== Gnpnat1 (Glucosamine 6-phosphate N-acetyltransferase) in Rattus norvegicus ==

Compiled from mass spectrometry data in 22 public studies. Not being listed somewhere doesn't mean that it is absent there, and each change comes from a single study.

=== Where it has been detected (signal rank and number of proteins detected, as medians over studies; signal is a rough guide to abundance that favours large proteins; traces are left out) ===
* left atrium; no. 1200 of 5600 (1 study)
* primary hepatocytes; no. 760 of 2200 (1 study)
* right atrium; no. 1300 of 5700 (1 study)
* liver; no. 1100 of 3500 (6 studies, 760 to 1400)
* right ventricle; no. 1600 of 5300 (1 study)
* INS-1E cells; no. 2200 of 10000 (1 study)
* left ventricle; no. 1700 of 5400 (1 study)
* PC12 cells; no. 1800 of 3900 (1 study)
* testis; no. 1900 of 4400 (2 studies, 1800 to 2000)
* colon; no. 1200 of 1800 (1 study)
* spermatids; no. 2600 of 4200 (1 study)
* spermatocytes; no. 2600 of 4300 (1 study)
* cultured neuronal cells; no. 3200 of 6300 (1 study)
* submandibular gland; no. 2900 of 4700 (1 study)
* kidney; no. 3600 of 6500 (2 studies, 3200 to 4100)
* Sertoli cells; no. 3000 of 4400 (1 study)
* neurointermediate lobe of pituitary; no. 4400 of 7400 (2 studies, 3700 to 5200)
* heart primordium; no. 4700 of 7200 (1 study)

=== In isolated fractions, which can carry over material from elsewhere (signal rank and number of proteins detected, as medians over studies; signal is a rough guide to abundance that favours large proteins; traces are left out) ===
* INS-1E cells, cytoplasm; no. 980 of 6800 (1 study)
* liver, microsomes; no. 1300 of 5400 (1 study)

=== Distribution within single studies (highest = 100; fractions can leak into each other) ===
* testis 100, kidney 46, lung 14
* microvascular fragment spheroids 100, angiotumoroids 76, tumor cell spheroids 27
* fractions of INS-1E cells: cytoplasm 100, whole 27, nucleus 1, membranes 1

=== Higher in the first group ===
* angiotumoroid (tumor cells plus microvascular fragments) vs tumor cell spheroid, in angiotumoroids of primary rat breast tumor cells co-cultured with adipose-derived microvascular fragments in low-attachment culture vs spheroids of primary rat breast tumor cells grown in low-attachment culture: 2.8-fold (n=4)
* Tbx18 transduction vs GFP transduction, in neonatal rat ventricular myocytes in culture: 1.4-fold (n=5)

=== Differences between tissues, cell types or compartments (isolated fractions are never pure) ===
* brain vs liver, in Rattus norvegicus: quantified only in liver (n=3)
* cytoplasm vs total lysate, in Rattus norvegicus INS-1E cells: 2.7-fold higher (n=3)
* membrane fraction vs total lysate, in Rattus norvegicus INS-1E cells: 35-fold lower (n=3)
* nucleus vs total lysate, in Rattus norvegicus INS-1E cells: 23-fold lower (n=3)
* kidney vs liver, in Rattus norvegicus: 3-fold lower (n=3)
* testis vs kidney, in Rattus norvegicus: 2.2-fold higher (n=4)
* testis vs liver, in Rattus norvegicus: 1.6-fold lower (n=3)